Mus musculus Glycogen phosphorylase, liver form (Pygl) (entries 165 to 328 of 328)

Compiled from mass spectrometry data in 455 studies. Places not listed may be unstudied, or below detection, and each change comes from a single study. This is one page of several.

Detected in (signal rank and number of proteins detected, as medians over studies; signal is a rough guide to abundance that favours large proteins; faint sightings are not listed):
- cerebral cortex; rank 3400 of 6700 (4 studies, 2100 to 3400)
- jejunum; rank 3600 of 7600 (2 studies, 1800 to 5400)
- activated splenocytes; rank 3000 of 5000 (1 study)
- Th2 cells; rank 3500 of 7200 (2 studies, 3200 to 3900)
- glomeruli; rank 4100 of 9700 (1 study)
- right ventricle; rank 3000 of 5100 (1 study)
- Paneth cells (Mus musculus with Salmonella enterica); rank 2900 of 4600 (1 study)
- Th17 cells; rank 3400 of 6000 (1 study)
- cortical cultures; rank 2900 of 4200 (1 study)
- IMG microglial cells; rank 3800 of 7300 (1 study)
- head; rank 3500 of 5800 (1 study)
- B cells; rank 3800 of 7000 (2 studies, 2600 to 5000)
- Hepa 1-6 cells; rank 4000 of 7800 (1 study)
- left atrium; rank 3400 of 5300 (2 studies, 3100 to 3700)
- small cell lung cancer cells; rank 3600 of 5700 (1 study)
- CD4+ T cells; rank 4000 of 7100 (4 studies, 2400 to 5000)
- mini-oocytes; rank 3700 of 6000 (1 study)
- embryo; rank 3900 of 5700 (1 study)
- spermatocytes; rank 4900 of 7000 (1 study)
- embryo head; rank 5200 of 7400 (1 study)
- fibroblasts; rank 5500 of 7900 (1 study)

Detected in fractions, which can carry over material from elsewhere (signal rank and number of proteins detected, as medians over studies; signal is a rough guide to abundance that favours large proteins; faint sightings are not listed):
- liver, post-nuclear supernatant; rank 20 of 3800 (1 study)
- liver, extracellular vesicles; rank 26 of 1400 (1 study)
- liver, cytoplasm; rank 65 of 6600 (1 study)
- gastrocnemius muscle, soluble fraction; rank 81 of 4300 (1 study)
- liver, mitochondria; rank 59 of 2200 (3 studies, 38 to 230)
- bone marrow neutrophils, neutrophil extracellular traps; rank 89 of 4600 (1 study)
- bone marrow c-Kit+ cells, culture medium; rank 44 of 1000 (1 study)
- liver, nuclear extract; rank 120 of 6500 (1 study)
- primary hepatocytes, culture medium; rank 89 of 2900 (1 study)
- bone marrow neutrophils, neutrophil extracellular traps (Mus musculus with SFTS virus); rank 120 of 4200 (1 study)
- Melan-A cells, extracellular vesicles; rank 59 of 830 (1 study)
- liver, membranes; rank 120 of 3500 (1 study)
- liver, extracellular matrix; rank 140 of 2800 (1 study)
- bronchoalveolar lavage fluid, extracellular vesicles; rank 41 of 220 (1 study)
- hepatocytes, culture medium; rank 120 of 1400 (1 study)
- liver, ribosomes; rank 55 of 280 (1 study)
- 67NR cells, extracellular vesicles; rank 81 of 510 (1 study)
- skeletal muscle, soluble fraction; rank 210 of 3100 (1 study)
- bone marrow, cytoplasm; rank 340 of 7300 (1 study)
- primary hepatocytes, insoluble fraction; rank 250 of 2200 (1 study)
- striatum, synaptosomes; rank 510 of 7800 (1 study)
- cultured cancer cell lines, extracellular vesicles; rank 220 of 1400 (1 study)
- MIN6 cells, extracellular vesicles; rank 200 of 1100 (1 study)
- B16-F1 cells, extracellular vesicles; rank 250 of 1500 (1 study)
- C2C12 cells, extracellular vesicles; rank 150 of 540 (1 study)
- bone marrow-derived macrophages, culture medium; rank 260 of 1200 (1 study)
- B16-F1R2 cells, extracellular vesicles; rank 310 of 1500 (1 study)
- bone marrow-derived macrophages, extracellular vesicles; rank 240 of 830 (1 study)
- liver, nucleus; rank 470 of 2800 (1 study)
- B16-F10 cells, extracellular vesicles; rank 350 of 1300 (1 study)
- T-cell blasts, exosomes; rank 580 of 3100 (1 study)
- brain endothelial cells, extracellular vesicles; rank 750 of 4900 (1 study)
- bone marrow, membranes; rank 1300 of 8500 (1 study)
- T-cell blasts, T-cell immunological synaptosomes; rank 870 of 3300 (1 study)
- lung, nuclear extract; rank 1300 of 7400 (1 study)
- primary myoblasts, cytoplasm; rank 1100 of 3800 (1 study)
- hippocampus, cytosol; rank 1700 of 7800 (1 study)
- cerebral cortex, cytosol; rank 1900 of 8200 (1 study)
- cerebral cortex, synaptosomes; rank 2200 of 8100 (1 study)

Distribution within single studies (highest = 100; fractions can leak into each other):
- liver 100, lung 44, skeletal muscle 43, heart 39, down to kidney 34
- liver 100, kidney 7, brain 6
- lung 100, spleen 9, kidney 1, thymus 1
- late 1-cell embryo 100, blastocyst 88, late 2-cell embryo 83, 8-cell embryo 77, down to morula 43
- cultured microglia 100, microglia 7
- liver 100, brain 11, kidney 8
- liver 100, bone marrow 23, gonadal adipose tissue 20, subcutaneous white adipose tissue 20, down to brain 2
- paw skin 100, dorsal root ganglion 79, sciatic nerve 64, dorsal spinal cord 40
- septum 100, striatum 99, hippocampus 87, olfactory bulb 86, down to cerebellum 12
- fractions of 4T1 cells: small extracellular vesicles 100, blebbisomes 30, large extracellular vesicles 13, 2800 g pellet 5

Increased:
- splenic follicular B cells from mice, sorted and activated in culture with anti-IgM and IL-4 for 24 h; Myc knockout vs control: 1.8× (n=3)
- splenic CD23+ B cells from mice, purified and stimulated in vitro; TLR9 ligand added vs none, in wild-type B cells stimulated with anti-IgM and anti-CD40: 3× (n=4)
- splenic CD23+ B cells from mice, purified and stimulated in vitro; TLR9 ligand added vs none, in Rock1 knockout B cells stimulated with anti-IgM and anti-CD40: 2.8× (n=4)
- blood plasma of haptoglobin-knockout mice; 5 days after Trypanosoma brucei brucei infection vs before infection, in haptoglobin-knockout mice: 4.2× (n=4)
- bronchoalveolar lavage fluid of mice; LPS (48 h) vs unchallenged, wild type mice: 2.7×
- bronchoalveolar lavage fluid of mice; LPS (48 h) vs unchallenged, mannose receptor knockout mice: 3.1×
- CD8 T cells sorted from lymph nodes of P14 TCR-transgenic mice after in vitro peptide stimulation; PD184352 (2 uM) vs no inhibitor, both GP33-stimulated for 24 h: 2.2× (n=3)
- mouse CD8 T cells activated and expanded in culture for 8 days; SGC-0946 vs DMSO: 2.5× (n=4)
- corpus callosum of mice; lysolecithin lesion at 7 dpi vs no injection: 1.8× (n=4)
- corpus callosum of mice; lysolecithin lesion at 14 dpi vs no injection: 2.1× (n=5)
- 46C mouse embryonic stem cells; 2i + LIF medium vs serum + LIF medium: 1.6× (n=2)
- medium conditioned for 24 h by gonadal white adipose tissue adipocytes from high-fat-diet-fed mice; medium from Atg7 knockout adipocytes vs medium from wild type adipocytes, both on high-fat diet: 1.9× (n=4)
- heart tissue of mice; heterozygous Chchd10 mutant knock-in vs wild type: 1.3× (n=4)
- neutrophils differentiated from mouse Hoxb8 cells for 4 days vs mouse Hoxb8 cell-derived progenitors, before differentiation; day 4 neutrophils vs day 0 progenitors, control cells: 16× (n=3)
- liver of male C57BL/6 mice; NPLC0393 vs no NPLC0393, both with CCl4: 1.5× (n=3)
- liver of C57BL/6J mice; 4 weeks vs 1 week of age: 3.4× (n=10)
- lungs of adult mice with doxycycline-inducible Nedd4-2 deletion in lung epithelial cells and littermate controls; Nedd4-2 conditional knockout vs control, both on vehicle food: 1.8× (n=8)
- lung of adult male C57BL/6 mice; LPS vs saline control: 3.2× (n=3)
- lung of adult male C57BL/6 mice; LPS plus insulin vs saline control: 2.3× (n=3)
- purified monocytic myeloid-derived suppressor cells differentiated ex vivo from bone marrow of C57BL/6 mice vs ex vivo differentiated bone marrow-derived myeloid cells of C57BL/6 mice cultured in B16F0-MCSF conditioned medium; monocytic MDSC vs TAM: 10× (n=3)
- proximal colon of mice; treated vs untreated: 1.7× (n=8)
- right ventricle of mice; Pkp2 conditional knockout vs control: 1.4× (n=5)
- skin of mice; skin incision vs sham: 2.5× (n=3)
- back skin of adult mice; imiquimod with vehicle gel vs vehicle gel only: 1.7× (n=6)
- sorted male germ cells from mouse testis; early pachytene vs zygotene spermatocytes: 1.7× (n=3)
- sorted male germ cells from mouse testis; early diplotene vs late pachytene spermatocytes: 7.9× (n=3)
- subcutaneous white adipose tissue of male C57BL/6J mice; cold (5 °C) vs thermoneutral (30 °C), 3 weeks: 3× (n=5)
- murine T cells; hypoxia vs normoxia, wild type: 1.6× (n=4)
- tears of adult male mice; corneal abrasion (18 h) vs basal, in Pax6+/- mutant mice: 2.1× (n=5)
- white adipose tissue of mice; 5% protein vs 20% protein diet, both high-carbohydrate, wild type: 2.4× (n=4)

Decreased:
- FACS-sorted blood progenitor cells from mice; GATA-2 -77 enhancer mutant vs wild type: 1.9× (n=3)
- interscapular brown adipose tissue of mice; high-fat diet vs normal chow diet: 3.6× (n=4)
- brown adipose tissue of mice; 12 weeks high-fat diet vs chow diet, in wild type: 2.6× (n=4)
- primary CD4+ T cells from mice transduced with an empty vector; CD3/CD28 activation for 24 h vs non-stimulated, empty vector: 1.6× (n=4)
- primary CD4+ T cells from mice transduced with an empty vector; CD3/CD28 activation for 48 h vs non-stimulated, empty vector: 1.8× (n=4)
- activated OT-1 CD8 T cells expanded in culture from mouse lymph nodes, fixed and sorted by cell cycle phase; late G1 (high phospho-Rb) vs G0/early G1 (low phospho-Rb): 1.6× (n=3)
- epididymal visceral white adipose tissue of mice; 8 weeks high-fat diet vs 8 weeks regular chow: 3.1× (n=5)
- epididymal visceral white adipose tissue of mice; 4 weeks high-fat diet then 4 weeks chow vs 8 weeks regular chow: 4× (n=5)
- inguinal white adipose tissue of adult male C57BL/6J mice; high-fat diet-induced obesity vs chow-fed control: 1.6× (n=5)
- intestinal epithelial cells isolated from the colon of mice; wild-type Citrobacter rodentium infection vs uninfected: 2.4× (n=2)
- extracellular vesicles from J774 mouse macrophage cultures; Coxiella burnetii infection vs uninfected: 1.6×
- leukemia stem cell-enriched GFP+Kit+ bone marrow cells from mice transplanted with LSK cells transduced with an oncogene; AML1-ETO-driven vs MLL-AF9-driven leukemia: 2.3× (n=4)
- mitochondria isolated from liver of adult C3H/HeJ mice; DEN-induced tumor vs saline-treated liver: 6.3× (n=8)
- liver of C57BL/6N-background mice; Apc/Smad4 intestinal cancer cachexia vs wild-type littermates, males: 1.4× (n=2)
- liver of BALB/c nude mice; SEKI melanoma xenograft cachexia vs tumour-free controls, females: 1.4× (n=2)
- liver of BALB/c nude mice; SEKI melanoma xenograft cachexia vs tumour-free controls, males: 1.4× (n=2)
- liver of mice; CDAHFD vs regular chow: 2.3× (n=6)
- liver of male C57BL/6 mice; CCl4 vs olive oil control: 1.7× (n=3)
- liver of LAP-tTA/tetO-MYC mice; MYC-driven hepatocellular carcinoma (MYC on) vs normal liver (MYC off): 4.3× (n=9)
- liver of mice; HPRT1 DsiRNA lipid nanoparticles vs no lipid nanoparticles, LDLR knockout: 2.3× (n=3)
- liver of adult male C57BL/6J mice; high-fat diet alternating with ketogenic diet vs high-fat diet alone: 1.9× (n=2)
- livers of adult female mice after 24 h fasting; hepatocyte Tsc1 knockout with RagA GTP vs wild type: 2× (n=4)
- liver of mice; liver-specific Lonp1 knockout vs wild type: 4× (n=3)
- cytoplasmic fraction of livers from 3-month-old C57BL/6 mice; hepatocyte-specific Atg7 knockout vs control: 1.6×
- liver of adult male CD2F1 mice; C26 tumour-bearing cachexia vs PBS control, both vehicle-treated: 1.6× (n=4)
- liver of mice; long-acting glucagon analogue vs vehicle, chow diet: 2× (n=4)
- lungs of adult mice with doxycycline-inducible Nedd4-2 deletion in lung epithelial cells and littermate controls; pirfenidone vs vehicle in Nedd4-2 conditional knockout mice: 1.7× (n=8)
- allograft tumors of mouse melanoma cells grown in C57BL/6 mice; Ndufs4 knockout vs non-targeting control: 1.4× (n=4)
- mouse oocytes and preimplantation embryos; morula vs 8-cell embryo: 1.9× (n=3)
- subcutaneous white adipose tissue of adult male C57BL/6 mice; high-fat diet vs control diet: 1.9× (n=6)
- subcutaneous white adipose tissue of adult male C57BL/6 mice; high-fat diet in low responders vs control diet: 1.7× (n=5)
- tears of adult female mice; Pax6+/- mutant vs Pax6+/+ control, basal tears: 2.5× (n=5)
- in vitro differentiated Th17 T cells from mouse; Stat3 S727 mutant vs wild type: 2.7× (n=4)
- visceral white adipose tissue of adult male C57BL/6 mice; high-fat diet vs control diet: 2× (n=6)
- visceral white adipose tissue of adult male C57BL/6 mice; high-fat diet in low responders vs control diet: 2× (n=6)

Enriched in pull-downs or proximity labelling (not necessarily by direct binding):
- anti-HA lysosome immunoprecipitates from mouse Neuro-2a neuroblastoma cells; TMEM192-3xHA anti-HA LysoIP vs untagged background, cells expressing human APOE3: 1200× (n=3)
- anti-inceptor immunoprecipitates from testis of adult wild-type mice vs anti-IgG isotype control immunoprecipitates from testis of adult wild-type mice; inceptor antibody IP vs isotype control IP: 4.1× (n=6)

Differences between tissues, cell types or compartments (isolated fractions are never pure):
- Mus musculus; abscess interface vs cortex, 10 days post infection: 27× higher (n=2)
- Mus musculus bone marrow monocytes; CD11b-high vs CD11b-low precursors, both from control mice: 1.7× higher (n=4)
- Mus musculus; cerebellum vs frontal cortex: 5.1× lower (n=8)
- Mus musculus; dorsal spinal cord vs dorsal root ganglia: 1.9× lower (n=6)
- Mus musculus ribosomes; kidney vs liver: quantified only in Liver (n=4)
- Mus musculus; kidney vs brain: 1.4× lower (n=2)
- Mus musculus nuclear extract; kidney vs liver, ZT4: 35× lower (n=3)
- Mus musculus nuclear extract; kidney vs liver, ZT7: 49× lower (n=3)
- Mus musculus nuclear extract; kidney vs liver, ZT10: 20× lower (n=3)
- Mus musculus; abscess vs cortex, 4 days post infection: 21× higher (n=3)
- Mus musculus; abscess vs cortex, 10 days post infection: 25× higher (n=2)
- Mus musculus; Lgr5-high cells vs Lgr5-low cells: 2× higher (n=12)
- hepatocytes sorted by CD73 and E-cadherin from mouse liver; lobule layer 8 vs lobule layer 1: 1.6× higher (n=5)
- Mus musculus; liver vs kidney: 2.9× higher (n=4)
- Mus musculus; liver vs brain: 18× higher (n=2)
- Mus musculus; liver vs brain: 8.7× higher (n=2)
- Mus musculus; lung vs kidney: 490× higher (n=3)
- Mus musculus nuclear extract; lung vs liver, ZT7: 29× lower (n=3)
- Mus musculus nuclear extract; lung vs liver, ZT10: 41× lower (n=3)
- Mus musculus; pDC vs cDC2: 3.3× lower (n=4)
- Mus musculus T-cell blasts; TIS vs parental cell lysate: 9.6× lower (n=3)
- Mus musculus T-cell blasts; exosomes vs parental cell lysate: 3.9× lower (n=3)
- Mus musculus T-cell blasts; TIS vs parental cell lysate: 20× lower (n=3)
- Mus musculus T-cell blasts; exosomes vs parental cell lysate: 1.9× lower (n=3)
- soleus muscle of mice, dissected into parts; tendon vs muscle-tendon junction: 6.4× higher (n=4)
- Mus musculus; thymus vs spleen: 74× lower (n=3)

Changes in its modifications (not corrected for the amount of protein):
- S639 phosphorylation (Q9ET01): liver of mice; long-acting glucagon analogue vs vehicle, chow diet: 2.9× lower (n=4)